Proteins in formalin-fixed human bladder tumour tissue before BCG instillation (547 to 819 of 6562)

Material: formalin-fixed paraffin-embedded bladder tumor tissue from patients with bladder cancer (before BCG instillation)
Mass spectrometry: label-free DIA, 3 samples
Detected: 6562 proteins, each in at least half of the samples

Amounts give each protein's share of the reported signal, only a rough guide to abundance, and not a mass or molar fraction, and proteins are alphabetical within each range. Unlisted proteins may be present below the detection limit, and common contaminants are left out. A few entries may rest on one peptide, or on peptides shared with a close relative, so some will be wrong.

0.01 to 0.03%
symbol	accession	protein name
ABCD3	P28288	ATP-binding cassette sub-family D member 3
ACO2	Q99798	Aconitate hydratase, mitochondrial
ACOX1	Q15067	Peroxisomal acyl-coenzyme A oxidase 1
ACSL1	P33121	Long-chain-fatty-acid--CoA ligase 1
ADH1C	P00326	Alcohol dehydrogenase 1C
ADH5	P11766	Alcohol dehydrogenase class-3
ADH7	P40394	All-trans-retinol dehydrogenase [NAD(+)] ADH7
ADRM1	Q16186	Proteasomal ubiquitin receptor ADRM1
AFG3L2	Q9Y4W6	Mitochondrial inner membrane m-AAA protease component AFG3L2
AHNAK	Q09666	Neuroblast differentiation-associated protein AHNAK
AHSA1	O95433	Activator of 90 kDa heat shock protein ATPase homolog 1
AIFM1	O95831	Apoptosis-inducing factor 1, mitochondrial
AK3	Q9UIJ7	GTP:AMP phosphotransferase AK3, mitochondrial
ALAD	P13716	Delta-aminolevulinic acid dehydratase
ALDOC	P09972	Fructose-bisphosphate aldolase C
ANP32A	P39687	Acidic leucine-rich nuclear phosphoprotein 32 family member A
ANXA7	P20073	Annexin A7
AOC3	Q16853	Amine oxidase [copper-containing] 3
AP2A1	O95782	AP-2 complex subunit alpha-1
AP2S1	P53680	AP-2 complex subunit sigma
APMAP	Q9HDC9	Adipocyte plasma membrane-associated protein
ARCN1	P48444	Coatomer subunit delta
ARHGAP1	Q07960	Rho GTPase-activating protein 1
ARPC5	O15511	Actin-related protein 2/3 complex subunit 5
ARPC5L	Q9BPX5	Actin-related protein 2/3 complex subunit 5-like protein
ASPH	Q12797	Aspartyl/asparaginyl beta-hydroxylase
ATIC	P31939	Bifunctional purine biosynthesis protein ATIC
ATP2A2	P16615	Sarcoplasmic/endoplasmic reticulum calcium ATPase 2
ATP5PD	O75947	ATP synthase peripheral stalk subunit d, mitochondrial
BPGM	P07738	Bisphosphoglycerate mutase
BUB3	O43684	Mitotic checkpoint protein BUB3
CALM1/CALM2/CALM3	P0DP23	Calmodulin-1
CAPS	Q13938	Calcyphosin
CAPZA2	P47755	F-actin-capping protein subunit alpha-2
CAVIN1	Q6NZI2	Caveolae-associated protein 1
CCDC137	Q6PK04	Coiled-coil domain-containing protein 137
CCT2	P78371	T-complex protein 1 subunit beta
CCT5	P48643	T-complex protein 1 subunit epsilon
CCT6A	P40227	T-complex protein 1 subunit zeta
CD44	P16070	CD44 antigen
CD74	P04233	HLA class II histocompatibility antigen gamma chain
CIRBP	Q14011	Cold-inducible RNA-binding protein
CISD2	Q8N5K1	CDGSH iron-sulfur domain-containing protein 2
CKMT1A	P12532	Creatine kinase U-type, mitochondrial
CLU	P10909	Clusterin
CMPK1	P30085	UMP-CMP kinase
COL14A1	Q05707	Collagen alpha-1(XIV) chain
COL18A1	P39060	Collagen alpha-1(XVIII) chain
COL4A1	P02462	Collagen alpha-1(IV) chain
COTL1	Q14019	Coactosin-like protein
COX5A	P20674	Cytochrome c oxidase subunit 5A, mitochondrial
COX5B	P10606	Cytochrome c oxidase subunit 5B, mitochondrial
CP	P00450	Ceruloplasmin
CPA3	P15088	Mast cell carboxypeptidase A
CSE1L	P55060	Exportin-2
CTNNA1	P35221	Catenin alpha-1
CTNNB1	P35222	Catenin beta-1
CYB5A	P00167	Cytochrome b5
CYCS	P99999	Cytochrome c
CYRIB	Q9NUQ9	CYFIP-related Rac1 interactor B
DAD1	P61803	Dolichyl-diphosphooligosaccharide--protein glycosyltransferase subunit DAD1
DAZAP1	Q96EP5	DAZ-associated protein 1
DDX1	Q92499	ATP-dependent RNA helicase DDX1
DDX6	P26196	Probable ATP-dependent RNA helicase DDX6
DHRS4	Q9BTZ2	Dehydrogenase/reductase SDR family member 4
DLST	P36957	Dihydrolipoyllysine-residue succinyltransferase component of 2-oxoglutarate dehydrogenase complex, mitochondrial
DPT	Q07507	Dermatopontin
DYNC1H1	Q14204	Cytoplasmic dynein 1 heavy chain 1
DYNLL1	P63167	Dynein light chain 1, cytoplasmic
DYNLL2	Q96FJ2	Dynein light chain 2, cytoplasmic
EEF1E1	O43324	Eukaryotic translation elongation factor 1 epsilon-1
EFHD2	Q96C19	EF-hand domain-containing protein D2
EHD2	Q9NZN4	EH domain-containing protein 2
EIF3C	Q99613	Eukaryotic translation initiation factor 3 subunit C
EIF3K	Q9UBQ5	Eukaryotic translation initiation factor 3 subunit K
EIF4H	Q15056	Eukaryotic translation initiation factor 4H
EIF6	P56537	Eukaryotic translation initiation factor 6
EPHX1	P07099	Epoxide hydrolase 1
EPPK1	P58107	Epiplakin
ERP29	P30040	Endoplasmic reticulum resident protein 29
ERP44	Q9BS26	Endoplasmic reticulum resident protein 44
FAM131C	Q96AQ9	Protein FAM131C
FAM162A	Q96A26	Protein FAM162A
FN1	P02751	Fibronectin
FTH1	P02794	Ferritin heavy chain
GAR1	Q9NY12	H/ACA ribonucleoprotein complex subunit 1
GCA	P28676	Grancalcin
GCN1	Q92616	Stalled ribosome sensor GCN1
GFUS	Q13630	GDP-L-fucose synthase
GLO1	Q04760	Lactoylglutathione lyase
GNAI2	P04899	Guanine nucleotide-binding protein G(i) subunit alpha-2
GNG12	Q9UBI6	Guanine nucleotide-binding protein G(I)/G(S)/G(O) subunit gamma-12
GPX1	P07203	Glutathione peroxidase 1
GPX2	P18283	Glutathione peroxidase 2
GPX3	P22352	Glutathione peroxidase 3
GSR	P00390	Glutathione reductase, mitochondrial
GTF2I	P78347	General transcription factor II-I
H1-0	P07305	Histone H1.0
H2BC20P/H2BC19P	Q6DN03	Putative histone H2B type 2-C
HADH	Q16836	Hydroxyacyl-coenzyme A dehydrogenase, mitochondrial
HK1	P19367	Hexokinase-1
HM13	Q8TCT9	Signal peptide peptidase
HMGB3	O15347	High mobility group protein B3
HMGCS2	P54868	Hydroxymethylglutaryl-CoA synthase, mitochondrial
HNRNPA0	Q13151	Heterogeneous nuclear ribonucleoprotein A0
HNRNPDL	O14979	Heterogeneous nuclear ribonucleoprotein D-like
HNRNPH2	P55795	Heterogeneous nuclear ribonucleoprotein H2
HNRNPL	P14866	Heterogeneous nuclear ribonucleoprotein L
HSPB6	O14558	Heat shock protein beta-6
HSPH1	Q92598	Heat shock protein 105 kDa
IARS1	P41252	Isoleucine--tRNA ligase, cytoplasmic
IDH3A	P50213	Isocitrate dehydrogenase [NAD] subunit alpha, mitochondrial
IGKV3-20	P01619	Immunoglobulin kappa variable 3-20
IGLL1	P15814	Immunoglobulin lambda-like polypeptide 1
ILF3	Q12906	Interleukin enhancer-binding factor 3
ILK	Q13418	Scaffold protein ILK
ITGB1	P05556	Integrin beta-1
KCTD12	Q96CX2	BTB/POZ domain-containing protein KCTD12
KPNB1	Q14974	Importin subunit beta-1
LAMC1	P11047	Laminin subunit gamma-1
LMAN2	Q12907	Vesicular integral-membrane protein VIP36
LMNB1	P20700	Lamin-B1
LRPPRC	P42704	Leucine-rich PPR motif-containing protein, mitochondrial
LRRC47	Q8N1G4	Leucine-rich repeat-containing protein 47
LSM3	P62310	U6 snRNA-associated Sm-like protein LSm3
MAGOHB	Q96A72	Protein mago nashi homolog 2
MAPRE1	Q15691	Microtubule-associated protein RP/EB family member 1
MAT2A	P31153	S-adenosylmethionine synthase isoform type-2
MBOAT7	Q96N66	Membrane-bound acylglycerophosphatidylinositol O-acyltransferase MBOAT7
MGST2	Q99735	Microsomal glutathione S-transferase 2
MMP9	P14780	Matrix metalloproteinase-9
MOGS	Q13724	Mannosyl-oligosaccharide glucosidase
MRTO4	Q9UKD2	mRNA turnover protein 4 homolog
MSN	P26038	Moesin
MT-ATP6	P00846	ATP synthase F(0) complex subunit a
MUC1	P15941	Mucin-1
MYH14	Q7Z406	Myosin-14
MYOF	Q9NZM1	Myoferlin
NACA	E9PAV3	Nascent polypeptide-associated complex subunit alpha, muscle-specific form
NAPA	P54920	Alpha-soluble NSF attachment protein
NARS1	O43776	Asparagine--tRNA ligase, cytoplasmic
NCBP1	Q09161	Nuclear cap-binding protein subunit 1
NDUFA13	Q9P0J0	NADH dehydrogenase [ubiquinone] 1 alpha subcomplex subunit 13
NDUFA9	Q16795	NADH dehydrogenase [ubiquinone] 1 alpha subcomplex subunit 9, mitochondrial
NDUFS1	P28331	NADH-ubiquinone oxidoreductase 75 kDa subunit, mitochondrial
NDUFV2	P19404	NADH dehydrogenase [ubiquinone] flavoprotein 2, mitochondrial
NID1	P14543	Nidogen-1
NME1	P15531	Nucleoside diphosphate kinase A
NPEPPS	P55786	Puromycin-sensitive aminopeptidase
NSDHL	Q15738	Sterol-4-alpha-carboxylate 3-dehydrogenase, decarboxylating
NUDT21	O43809	Cleavage and polyadenylation specificity factor subunit 5
OAS3	Q9Y6K5	2'-5'-oligoadenylate synthase 3
OPA1	O60313	Dynamin-like GTPase OPA1, mitochondrial
OTUB1	Q96FW1	Ubiquitin thioesterase OTUB1
PAICS	P22234	Bifunctional phosphoribosylaminoimidazole carboxylase/phosphoribosylaminoimidazole succinocarboxamide synthetase
PCBP3	P57721	Poly(rC)-binding protein 3
PDCD4	Q53EL6	Programmed cell death protein 4
PDCD6IP	Q8WUM4	Programmed cell death 6-interacting protein
PDHA1	P08559	Pyruvate dehydrogenase E1 component subunit alpha, somatic form, mitochondrial
PEPD	P12955	Xaa-Pro dipeptidase
PFKL	P17858	ATP-dependent 6-phosphofructokinase, liver type
PFKM	P08237	ATP-dependent 6-phosphofructokinase, muscle type
PFKP	Q01813	ATP-dependent 6-phosphofructokinase, platelet type
PHGDH	O43175	D-3-phosphoglycerate dehydrogenase
PLG	P00747	Plasminogen
PNP	P00491	Purine nucleoside phosphorylase
PPA1	Q15181	Inorganic pyrophosphatase
PPP1R7	Q15435	Protein phosphatase 1 regulatory subunit 7
PRDX4	Q13162	Peroxiredoxin-4
PRPF19	Q9UMS4	Pre-mRNA-processing factor 19
PRPS2	P11908	Ribose-phosphate pyrophosphokinase 2
PRX	Q9BXM0	Periaxin
PSCA	O43653	Prostate stem cell antigen
PSMA1	P25786	Proteasome subunit alpha type-1
PSMA2	P25787	Proteasome subunit alpha type-2
PSMA3	P25788	Proteasome subunit alpha type-3
PSMA7	O14818	Proteasome subunit alpha type-7
PSMB1	P20618	Proteasome subunit beta type-1
PSMC6	P62333	26S proteasome regulatory subunit 10B
PSME2	Q9UL46	Proteasome activator complex subunit 2
PSPC1	Q8WXF1	Paraspeckle component 1
PTGR1	Q14914	Prostaglandin reductase 1
PTPA	Q15257	Serine/threonine-protein phosphatase 2A activator
QARS1	P47897	Glutamine--tRNA ligase
RAB18	Q9NP72	Ras-related protein Rab-18
RAB5C	P51148	Ras-related protein Rab-5C
RAB6A	P20340	Ras-related protein Rab-6A
RALY	Q9UKM9	RNA-binding protein Raly
RBM14	Q96PK6	RNA-binding protein 14
RHOA	P61586	Transforming protein RhoA
ROCK1	Q13464	Rho-associated protein kinase 1
RPL10A	P62906	Large ribosomal subunit protein uL1
RPL23A	P62750	Large ribosomal subunit protein uL23
RPL29	P47914	Large ribosomal subunit protein eL29
RPL36A	P83881	Large ribosomal subunit protein eL42
RPS12	P25398	Small ribosomal subunit protein eS12
RPS17	P08708	Small ribosomal subunit protein eS17
RPS24	P62847	Small ribosomal subunit protein eS24
RPS27L	Q71UM5	Ribosomal protein eS27-like
RRBP1	Q9P2E9	Ribosome-binding protein 1
RSU1	Q15404	Ras suppressor protein 1
S100A10	P60903	Protein S100-A10
SAMHD1	Q9Y3Z3	Deoxynucleoside triphosphate triphosphohydrolase SAMHD1
SAR1A	Q9NR31	Small COPII coat GTPase SAR1A
SARNP	P82979	SAP domain-containing ribonucleoprotein
SCCPDH	Q8NBX0	Saccharopine dehydrogenase-like oxidoreductase
SDC1	P18827	Syndecan-1
SDHB	P21912	Succinate dehydrogenase [ubiquinone] iron-sulfur subunit, mitochondrial
SEC23A	Q15436	Protein transport protein Sec23A
SEC61G	P60059	Protein transport protein Sec61 subunit gamma
SEPTIN7	Q16181	Septin-7
SERPINB1	P30740	Leukocyte elastase inhibitor
SERPING1	P05155	Plasma protease C1 inhibitor
SF3B1	O75533	Splicing factor 3B subunit 1
SF3B2	Q13435	Splicing factor 3B subunit 2
SF3B3	Q15393	Splicing factor 3B subunit 3
SFN	P31947	14-3-3 protein sigma
SLC16A3	O15427	Monocarboxylate transporter 4
SLC25A11	Q02978	Mitochondrial 2-oxoglutarate/malate carrier protein
SLC2A1	P11166	Solute carrier family 2, facilitated glucose transporter member 1
SLIRP	Q9GZT3	SRA stem-loop-interacting RNA-binding protein, mitochondrial
SNRPA1	P09661	U2 small nuclear ribonucleoprotein A'
SNRPD2	P62316	Small nuclear ribonucleoprotein Sm D2
SNRPGP15/SNRPG	A8MWD9	Putative small nuclear ribonucleoprotein G-like protein 15
SNU13	P55769	NHP2-like protein 1
SNX3	O60493	Sorting nexin-3
SORD	Q00796	Sorbitol dehydrogenase
SPINT2	O43291	Kunitz-type protease inhibitor 2
SPTAN1	Q13813	Spectrin alpha chain, non-erythrocytic 1
SQOR	Q9Y6N5	Sulfide:quinone oxidoreductase, mitochondrial
SRP14	P37108	Signal recognition particle 14 kDa protein
SRSF7	Q16629	Serine/arginine-rich splicing factor 7
SRSF9	Q13242	Serine/arginine-rich splicing factor 9
SSBP1	Q04837	Single-stranded DNA-binding protein, mitochondrial
ST13	P50502	Hsc70-interacting protein
STIP1	P31948	Stress-induced-phosphoprotein 1
STT3A	P46977	Dolichyl-diphosphooligosaccharide--protein glycosyltransferase subunit STT3A
STT3B	Q8TCJ2	Dolichyl-diphosphooligosaccharide--protein glycosyltransferase subunit STT3B
SURF4	O15260	Surfeit locus protein 4
SYNCRIP	O60506	Heterogeneous nuclear ribonucleoprotein Q
SYNM	O15061	Synemin
TACSTD2	P09758	Tumor-associated calcium signal transducer 2
TAGLN3	Q9UI15	Transgelin-3
TARDBP	Q13148	TAR DNA-binding protein 43
TARS1	P26639	Threonine--tRNA ligase 1, cytoplasmic
THEM6	Q8WUY1	Protein THEM6
TIMM13	Q9Y5L4	Mitochondrial import inner membrane translocase subunit Tim13
TMED10	P49755	Transmembrane emp24 domain-containing protein 10
TMEM258	P61165	Dolichyl-diphosphooligosaccharide--protein glycosyltransferase subunit TMEM258
TMEM97	Q5BJF2	Sigma intracellular receptor 2
TMT1A	Q9H8H3	Thiol S-methyltransferase TMT1A
TOMM22	Q9NS69	Mitochondrial import receptor subunit TOM22 homolog
TOP2B	Q02880	DNA topoisomerase 2-beta
TOR1AIP1	Q5JTV8	Torsin-1A-interacting protein 1
TPP1	O14773	Tripeptidyl-peptidase 1
TRA2B	P62995	Transformer-2 protein homolog beta
TSPO	P30536	Translocator protein
TXNDC17	Q9BRA2	Thioredoxin domain-containing protein 17
U2AF2	P26368	Splicing factor U2AF 65 kDa subunit
UBE2I	P63279	SUMO-conjugating enzyme UBC9
UBE2K	P61086	Ubiquitin-conjugating enzyme E2 K
UGT1A10	Q9HAW8	UDP-glucuronosyltransferase 1A10
UQCRC1	P31930	Cytochrome b-c1 complex subunit 1, mitochondrial
UQCRFS1	P47985	Cytochrome b-c1 complex subunit Rieske, mitochondrial
USP5	P45974	Ubiquitin carboxyl-terminal hydrolase 5
VARS1	P26640	Valine--tRNA ligase
VASP	P50552	Vasodilator-stimulated phosphoprotein
VPS11	Q9H270	Vacuolar protein sorting-associated protein 11 homolog
VPS35	Q96QK1	Vacuolar protein sorting-associated protein 35
VPS4B	O75351	Vacuolar protein sorting-associated protein 4B
WDR1	O75083	WD repeat-containing protein 1
YWHAG	P61981	14-3-3 protein gamma
YWHAH	Q04917	14-3-3 protein eta